CELE_H05C05.1 (RRM domain-containing protein), Caenorhabditis elegans

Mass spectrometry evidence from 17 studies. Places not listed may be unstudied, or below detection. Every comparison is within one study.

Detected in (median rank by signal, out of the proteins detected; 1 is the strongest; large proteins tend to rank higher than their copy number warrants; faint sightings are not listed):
  young adult	#1600 of 5400 (1 study)
  embryo	#1000 of 1900 (1 study)
  whole animal	#1900 of 5000 (3 studies, 1000 to 2100)
  gonad	#1400 of 2700 (1 study)
  whole organism	#1900 of 4100 (6 studies, 1500 to 2700)
  whole body	#2700 of 5100 (3 studies, 2100 to 3000)

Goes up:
  day 6 vs day 0, wild type, in insoluble protein aggregates from Caenorhabditis elegans: 1.5-fold (n=3)
  day 15 vs day 1 of adulthood, wild type, in whole adult C. elegans worms: 4.8-fold (n=4)

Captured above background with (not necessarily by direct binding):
  UV-crosslinked vs non-crosslinked oligo(dT) capture, wild type, in oligo(dT) pull-downs from young adult wild-type Caenorhabditis elegans worms: 3.7-fold (n=2)

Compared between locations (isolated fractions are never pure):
  gonad vs intestine, tissue pooled from five worms, in Caenorhabditis elegans: 3.1-fold higher (n=4)